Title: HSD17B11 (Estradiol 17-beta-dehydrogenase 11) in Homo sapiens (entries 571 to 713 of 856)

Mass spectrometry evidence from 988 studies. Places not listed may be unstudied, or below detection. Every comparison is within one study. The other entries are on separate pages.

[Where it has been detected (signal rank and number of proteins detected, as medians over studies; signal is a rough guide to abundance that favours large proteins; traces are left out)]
iPSC-derived neuronal cells | #4900 of 7600 (1 study)
JJN-3 cells | #5200 of 8400 (1 study)
lymphoma cell lines | #5400 of 9100 (1 study)
urothelial cells (Homo sapiens with BK polyomavirus) | #4900 of 7500 (1 study)
A431 cells | #5000 of 7900 (1 study)
Merkel cell carcinoma xenograft tumor (Homo sapiens with Mus musculus) | #5900 of 11000 (1 study)
urothelial cells | #5000 of 7500 (1 study)
cholangiocytes | #5000 of 7500 (1 study)
MDA-MB-468 cells | #6200 of 11000 (1 study)
HMC3 cells | #5600 of 8200 (1 study)
embryoid bodies | #6100 of 9500 (1 study)

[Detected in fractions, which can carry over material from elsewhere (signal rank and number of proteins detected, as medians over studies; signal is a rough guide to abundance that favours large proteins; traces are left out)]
THP-1 macrophages, lipid droplets | #9 of 1600 (1 study)
SUM159PT cells, lipid droplets | #28 of 620 (1 study)
metastatic melanoma tissue, extracellular vesicles | #170 of 6000 (1 study)
liver, microsomes | #210 of 3800 (1 study)
MIA PaCa-2 cells, cell surface | #170 of 1300 (1 study)
MOLM-13 cells, mitochondria | #220 of 2100 (1 study)
HEK293T cells, REEP5-positive ER membrane vesicles | #300 of 3700 (1 study)
lung adenocarcinoma cell lines, membranes | #250 of 2200 (1 study)
NBL-S cells, plasma membrane | #370 of 4800 (1 study)
RT4 cells, amyloid fraction | #200 of 1300 (1 study)
neuroblastoma xenograft, plasma membrane | #370 of 4300 (1 study)
HEK293T cells, SEC61b-positive ER membrane vesicles | #240 of 1700 (1 study)
virions (Zaire ebolavirus with Homo sapiens) | #390 of 3300 (1 study)
SHEP21N cells, membranes | #380 of 3200 (1 study)
SH-SY5Y cells, plasma membrane | #470 of 4600 (1 study)
pancreatic cancer cell lines, cell surface | #430 of 3600 (1 study)
lung, extracellular vesicles | #330 of 1800 (1 study)
liver, low-speed pellet | #500 of 3600 (1 study)
K562 cells, mitochondria insoluble fraction | #450 of 2700 (1 study)
A549 cells, late endosomes (Homo sapiens with Influenza A virus) | #750 of 7200 (1 study)
RPMI 8226 cells, cell surface | #500 of 2900 (2 studies, 450 to 550)
pancreatic cancer cell lines, nucleus | #500 of 2800 (1 study)
SK-N-BE(2)-C cells, plasma membrane | #690 of 4900 (1 study)
NLF cells, plasma membrane | #650 of 4300 (1 study)
Caco-2 cells, membranes | #530 of 2600 (1 study)
PANC-1 cells, cell surface | #400 of 1400 (1 study)
Huh7 cells, cytoplasm | #810 of 5700 (1 study)
SH-SY5Y cells, extracellular neuromelanin-like granules | #470 of 1900 (1 study)
HCT116 cells, nucleus | #660 of 3700 (2 studies, 620 to 700)
lung, soluble fraction | #520 of 2300 (1 study)
pancreatic stellate cells, cell surface | #470 of 1800 (1 study)
HEK293T cells, mitochondria | #610 of 2900 (1 study)
SK-N-AS cells, plasma membrane | #780 of 4400 (1 study)
HepG2 cells, mitochondria | #500 of 1700 (1 study)
K562 cells, mitochondria soluble fraction | #570 of 2200 (1 study)
MDA-MB-231 cells, nucleus | #840 of 4600 (1 study)
glomerulus, cellular fraction | #590 of 2300 (1 study)
NB-EBC1 cells, plasma membrane | #890 of 5000 (1 study)
NCI-H358 tumoroids, extracellular matrix extract | #660 of 2500 (1 study)
cerebral cortex, microvessels | #1100 of 6100 (1 study)
Kelly cells, plasma membrane | #810 of 3400 (1 study)
HAP1 cells, mitochondria | #740 of 2700 (1 study)
ascites, extracellular vesicles | #800 of 2900 (1 study)
HEK293T cells, microsomes | #1300 of 6400 (1 study)
KBM-7 cells, chromatin | #920 of 3200 (1 study)
H1299 cells, nuclear inclusions | #940 of 3300 (1 study)
HCT116 cells, membranes | #1000 of 3800 (1 study)
K562 cells, NP-40-soluble fraction | #1300 of 5400 (1 study)
K562 cells, lysosomes | #1100 of 3700 (1 study)
glioblastoma cells, mitochondria-associated membranes | #1500 of 7500 (1 study)
A549 cells, early endosomes (Homo sapiens with Influenza A virus) | #1700 of 7400 (1 study)
fibroblasts, organelles | #1700 of 6700 (1 study)
fibroblasts, organelles (Homo sapiens with Murine respirovirus) | #1800 of 6700 (1 study)
spinal cord, synaptoneurosomes | #1600 of 5500 (1 study)
IMR-90 cells, insoluble fraction | #2000 of 7300 (1 study)

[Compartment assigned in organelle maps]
endoplasmic reticulum | Flp-In 293 cells, MRC-5 cells, fibroblasts, HEK293 cells, THP-1 cells, iNeurons, A549 cells

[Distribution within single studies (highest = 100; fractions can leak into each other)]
biliary tract cancer cell lines 100, pancreas cancer cell lines 83, liver cancer cell lines 70, large intestine cancer cell lines 63, down to breast cancer cell lines 15
BT-549 cells 100, HCC70 cells 55, MCF7 cells 52, HCC1954 cells 48, down to SK-BR-3 cells 20
CAL-51 cells 100, MDA-MB-157 cells 73, BT-20 cells 68, HCC38 cells 46, down to T47D cells 16
MDA-MB-231 cells 100, BT-549 cells 26, SUM185PE cells 17, HCC1937 cells 16, down to HCC1599 cells 14
hepatocytes 100, Kupffer cells 41, hepatic stellate cells 7, liver sinusoidal endothelial cells 3
foreskin fibroblasts 100, embryoid bodies 64, embryonic stem cells 49
foreskin fibroblasts 100, embryoid bodies 74, embryonic stem cells 44
BV-173 cells cell surface 100, SUP-B15 cells cell surface 92, KOPN-8 cells cell surface 74, BEL-1 cells cell surface 51, down to EBV B lymphoblastoid cells cell surface 12
HL-60 cells 100, Kasumi-1 cells 67, MM1 cells 66, EOL-1 cells 61, down to SD-1 cells 3
RPMI-7951 cells 100, SK-MEL-1 cells 92, SK-MEL-3 cells 81, SH-4 cells 64, down to A375 cells 26
COG-LL-394h cells 100, RPMI-8402 cells 75, SUP-B15 cells 71, MOLT-13 cells 69, down to MOLT-3 cells 27
TT cells 100, SU.86.86 cells 57, COR-L24 cells 25, KYSE-270 cells 12
Caco-2 cells membranes 100, PNT2 cells membranes 4
SK-N-AS cells 100, Jurkat cells 34, HEK293T cells 34, CAL-33 cells 5
stromal vascular fraction 100, white adipose tissue 33, adipocytes 21
U2OS cells 100, HCT116 cells 79, HEK293T cells 48, RPE1 cells 37
Huh7 cells 100, PLC/PRF/5 cells 87, HepG2 cells 46, SNU-387 cells 37, down to HuH-6 cells 13
SK-MEL-2 cells 100, BLM cells 66, NCI-H2030 cells 57, SK-MEL-147 cells 43, down to A431 cells 5
SW1990 cells 100, AsPC-1 cells 89, HPAC cells 55, MIA PaCa-2 cells 24, down to PANC-1 cells 18
HepG2 cells 100, K562 cells 56, U2OS cells 54, RKO cells 45, down to MCF7 cells 1
Huh7 cells 100, PLC/PRF/5 cells 87, HepG2 cells 46, SNU-387 cells 37, down to Huh-6 cells 13
astrocytes 100, GIN8 cells 76, GIN31 cells 38, GIN28 cells 32
GIN8 cells membranes 100, astrocytes membranes 67, GIN31 cells membranes 12
A2780 cells 100, CaOV3 cells 95, IGROV1 cells 50, OVSAHO cells 38, down to SK-OV-3 cells 9
NOMO-1 cells 100, K562 cells 47, MOLM-16 cells 29
MDA-MB-231 cells 100, MCF10A cells 2, BT-549 cells 2
terminal ileum 100, proximal colon 35, distal colon 26
fractions of HEK293T cells: REEP5-positive ER membrane vesicles 100, microsomes 22, whole 9
fractions of HEK293T cells: SEC61b-positive ER membrane vesicles 100, microsomes 17, whole 8
fractions of MDA-MB-231 cells: motile vesicles 100, blebbisomes 77, large extracellular vesicles 55, small extracellular vesicles 11

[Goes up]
6 Gy irradiation (48 h) vs untreated, in PBRM1 knockout cells [human 1BR3-hTERT immortalized fibroblasts]: 1.6x (n=2)
long-term zinc treatment vs untreated [human 22Rv1 prostate cancer cells]: 1.7x (n=3)
22Rv1 prostate cancer cells vs benign RWPE-1 cells, both in MEM [human 22Rv1 prostate cancer cells vs human RWPE-1 benign prostate epithelial cells]: 6.9x (n=3)
gefitinib (48 h) vs untreated, both with control siRNA [human A431 epidermoid carcinoma cells]: 1.3x (n=3)
3D culture vs 2D adherent culture, control shGFP cells [human A673 Ewing sarcoma cells]: 1.4x (n=3)
osteogenic induction for 14 days vs growth medium (day 0), mock control cells [human ASC/TERT1 adipose-derived mesenchymal stem cells carrying an empty vector]: 3.2x (n=3)
osteogenic induction for 14 days vs growth medium (day 0), control shRNA cells [human ASC/TERT1 adipose-derived mesenchymal stem cells carrying a control shRNA vector]: 4.7x (n=3)
24 h after induction vs uninduced, both DMSO vehicle [chromatin fraction of human BLaER1 cells]: 2.1x (n=3)
adipogenic differentiation (14 days) vs undifferentiated [human bone marrow-derived mesenchymal stromal cells expanded in culture]: 4.4x (n=5)
hESC-macrophage engraftment vs no macrophages, day 3 [engineered cardiac microtissues from human embryonic stem cell-derived cardiomyocytes and fibroblasts]: 2.5x (n=7)
day 25 vs day 0 of differentiation [human cerebral organoids derived from stem cells]: 1.4x (n=4)
day 70 vs day 0 of differentiation [human cerebral organoids derived from stem cells]: 1.3x (n=4)
day 120 vs day 0 of differentiation [human cerebral organoids derived from stem cells]: 1.3x (n=4)
differentiated cells vs stem cells [differentiated epithelial cells of human colon organoids grown in vitro vs stem cells of human colon organoids grown in vitro]: 1.6x (n=3)
cortical organoids (IDMA medium) vs undifferentiated iPSCs [10-week cortical organoids differentiated from human induced pluripotent stem cells vs human induced pluripotent stem cells (UCLiOO017-A-1 line)]: 1.7x (n=3)
cortical organoids (BrainPhys medium) vs undifferentiated iPSCs [10-week cortical organoids differentiated from human induced pluripotent stem cells vs human induced pluripotent stem cells (UCLiOO017-A-1 line)]: 4.6x (n=3)
Plasmax vs EMEM culture medium [human CRL-1620 brain cancer cells]: quantified only in Plasmax (n=3)
STM METTL3 inhibitor vs DMSO [cultured human cells]: 1.3x (n=4)
120 days of differentiation vs undifferentiated stem cells [human neocortex-derived neuroepithelial stem cell cultures]: 1.7x (n=2)
embryoid body differentiation vs undifferentiated stem cells [embryoid bodies differentiated from human HS980 embryonic stem cells vs human HS980 embryonic stem cells]: 1.7x (n=3)
doxycycline-induced EWSR1-FLI1 knockdown vs untreated [human EW-24 Ewing sarcoma cells with doxycycline-inducible EWSR1-FLI1 shRNA]: 1.6x (n=3)
doxycycline-induced EWSR1-FLI1 knockdown vs untreated [human EW-7 Ewing sarcoma cells with doxycycline-inducible EWSR1-FLI1 shRNA]: 1.7x (n=3)
neoplastic parenchyma vs histologically healthy acinar parenchyma [microdissected parenchymal regions of pancreas from pancreatic ductal adenocarcinoma patients]: 2.3x (n=9)
gefitinib-resistant HCC827/GR vs parental HCC827 [human HCC827 lung adenocarcinoma cells]: 2x (n=3)
MRPS27 knockout vs wild type [human HEK293 cells]: 1.9x (n=4)
MRPS31 knockout vs wild type [human HEK293 cells]: 2.7x (n=4)
chronic heat stress 39 °C for 4 days vs 37 °C, wild type [human HEK293T cells]: 1.8x (n=3)
chronic heat stress 39 °C for 4 days vs 37 °C, Hsp90α knockout [human HEK293T cells]: 2.5x (n=3)
chronic heat stress 39 °C for 4 days vs 37 °C, Hsp90β knockout [human HEK293T cells]: 1.8x (n=3)
14 days on 2D polystyrene vs day 0 [CD34-positive hematopoietic stem cells from mobilized peripheral blood of healthy donors, expanded in vitro]: 1.5x (n=4)
14 days on 3D PDMS scaffolds vs day 0 [CD34-positive hematopoietic stem cells from mobilized peripheral blood of healthy donors, expanded in vitro]: 1.6x (n=4)
Torin2 (24 h) vs DMSO [human HMC3 microglial cells]: 1.8x (n=3)
Zika virus infection vs mock, in empty-vector control cells [human Huh7.5 hepatoma cells transduced with lentivirus]: 1.6x (n=4)
day 7 vs day 0 of differentiation [human imBMEP-A immortalized bone marrow erythroid progenitor cells]: 2.4x (n=8)
induced hepatocytes vs iPSCs, both control [induced hepatocytes differentiated from human iPSCs in culture vs human induced pluripotent stem cells]: 1.9x (n=5)
Ngn2-induced neurons (18 days) vs hiPSCs [human hiPSC-derived Ngn2-induced neurons vs human hiPSCs]: 2.3x (n=2)
day 4 vs day 0 of neuronal differentiation [H9 human embryonic stem cells differentiating into induced neurons by NGN2 induction]: 1.4x (n=2)
day 6 vs day 0 of neuronal differentiation [H9 human embryonic stem cells differentiating into induced neurons by NGN2 induction]: 2x (n=2)
day 8 vs day 0 of neuronal differentiation [H9 human embryonic stem cells differentiating into induced neurons by NGN2 induction]: 2x (n=2)
day 10 vs day 0 of neuronal differentiation [H9 human embryonic stem cells differentiating into induced neurons by NGN2 induction]: 1.9x (n=2)
day 12 vs day 0 of neuronal differentiation [H9 human embryonic stem cells differentiating into induced neurons by NGN2 induction]: 2x (n=2)
ATG12 knockout vs wild type [human H9 embryonic stem cell-derived induced neurons at day 20 of differentiation]: 1.3x (n=4)
day 7 of neuronal induction vs undifferentiated iPSCs [human iPSC-derived cells carrying doxycycline-inducible NGN2, cultured feeder-free]: 1.5x (n=3)
aneurysm tissue without thrombus vs control aorta [infrarenal abdominal aorta tissue from human adults]: 5.1x (n=5)
iPSC-derived endothelial cells (day 21) vs undifferentiated iPSCs [human iPSC-derived endothelial cells vs human induced pluripotent stem cells]: 2.1x (n=3)
day 17 of differentiation vs day 0 [human induced pluripotent stem cells differentiated into keratinocytes in culture]: 2.3x (n=5)